## tdcB, L-threonine dehydratase catabolic TdcB in Escherichia coli

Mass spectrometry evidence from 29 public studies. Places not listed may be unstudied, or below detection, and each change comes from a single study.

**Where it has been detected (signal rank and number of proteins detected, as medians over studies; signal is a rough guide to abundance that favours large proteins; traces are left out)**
- cultured cells: rank 550 of 2000 (21 studies, middle half 280 to 840)
- cultured cells (Escherichia coli with Escherichia virus T7): rank 950 of 2700 (1 study)
- adhered cells: rank 570 of 950 (1 study)
- biofilm: rank 1700 of 2400 (1 study)

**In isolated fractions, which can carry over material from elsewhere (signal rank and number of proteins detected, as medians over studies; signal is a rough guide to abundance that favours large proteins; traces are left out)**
- cultured cells, membrane vesicles, gradient fraction 8: rank 130 of 2000 (1 study)
- cultured cells, membrane vesicles: rank 130 of 1500 (1 study)
- cultured cells, membrane vesicles, gradient fraction 10: rank 140 of 1100 (1 study)
- cultured cells, membrane vesicles, gradient fraction 7: rank 200 of 2000 (1 study)
- cultured cells, membrane vesicles, gradient fraction 11: rank 220 of 1900 (1 study)
- cultured cells, Tris/SDS-soluble fraction: rank 130 of 650 (1 study)
- cultured cells, membranes: rank 240 of 2000 (1 study)
- cultured cells, membrane vesicles, gradient fraction 6: rank 240 of 2000 (1 study)
- cultured cells, membrane vesicles, gradient fraction 5: rank 300 of 2000 (1 study)
- cultured cells, insoluble fraction: rank 260 of 1500 (2 studies, 41 to 480)
- cultured cells, Tris/Triton X-100-soluble fraction: rank 220 of 820 (1 study)
- cultured cells, membrane vesicles, gradient fraction 4: rank 360 of 2000 (1 study)
- cultured cells, membrane vesicles, gradient fraction 3: rank 330 of 1600 (1 study)

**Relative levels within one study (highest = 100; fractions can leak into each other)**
- fractions of cultured cells: membrane vesicles, gradient fraction 8 100, membrane vesicles 92, membrane vesicles, gradient fraction 7 75, membrane vesicles, gradient fraction 10 73, down to membrane vesicles, gradient fraction 3 50
- fractions of cultured cells: Tris/SDS-soluble fraction 100, Tris/Triton X-100-soluble fraction 58, Tris-soluble fraction 18

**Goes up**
- TMN vs water control, in biofilms of Escherichia coli variant TMN_2 derived from strain Ec723: 2.9-fold (n=4)
- human serum vs RPMI medium, 2 h, in Escherichia coli clinical strain B36 cells: 7.6-fold (n=6)
- human serum vs RPMI medium, 2 h, in Escherichia coli clinical strain MS14384 cells: 8.4-fold (n=6)

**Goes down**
- dnaKJ deletion vs wild type, in Escherichia coli MG1655 cells grown in LB: 29-fold (n=2)
- dnaKJ and lon deletion vs wild type, in Escherichia coli MG1655 cells grown in LB: 10-fold (n=2)
- CP4-57 prophage deletion vs wild type, mid-log in LB, in Escherichia coli BW25113 cultures: 2.3-fold (n=3)
- ssrA deletion vs wild type, both with pMW118 vector, in Escherichia coli BW25113 cultures carrying the pMW118 vector: 2.9-fold (n=3)
- nitroxoline-resistant mutant M1 vs wild type, in Escherichia coli ATCC 25922 grown to early stationary phase in Mueller-Hinton broth: 2.2-fold (n=4)
- nitroxoline-resistant mutant M7 vs wild type, in Escherichia coli ATCC 25922 grown to early stationary phase in Mueller-Hinton broth: 1.7-fold (n=4)
- recA deletion vs wild type, both treated with ciprofloxacin, in Escherichia coli ATCC 25922 cultures in LB medium: 1.7-fold (n=6)
- tusA deletion vs wild type, in Escherichia coli BW25113 cells grown anaerobically in LB with nitrate: 16-fold (n=3)
- mnmA deletion vs wild type, in Escherichia coli BW25113 cells grown anaerobically in LB with nitrate: 140-fold (n=3)
- 2,2'-dipyridyl (iron chelation) vs no chelator, in tusA deletion, in Escherichia coli BW25113 cells grown anaerobically in LB with nitrate: 2.5-fold (n=3)
- tolC ybjP double deletion vs wild type, stationary phase, in Escherichia coli BW25113 cells grown in Mueller Hinton broth, stationary phase: 16-fold (n=3)
- lyophilized vs flash-frozen cell pellets before bead-beating, in cultured Escherichia coli K-12 MG1655 cells grown in LB broth: 1.7-fold (n=5)

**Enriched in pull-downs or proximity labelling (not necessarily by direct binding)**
- phosphohistidine analog probe pull-down vs methyl control probe pull-down, in photoaffinity probe streptavidin pull-downs from Escherichia coli K-12 lysate: 3.5-fold (n=3)

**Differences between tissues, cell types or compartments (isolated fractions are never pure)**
- Tris/Triton X-100-soluble fraction vs Tris-soluble fraction, in Escherichia coli K-12 MG1655 cells grown in LB to early stationary phase: 4.8-fold higher (n=3)
- Tris/SDS-soluble fraction vs Tris-soluble fraction, in Escherichia coli K-12 MG1655 cells grown in LB to early stationary phase: 5.3-fold higher (n=3)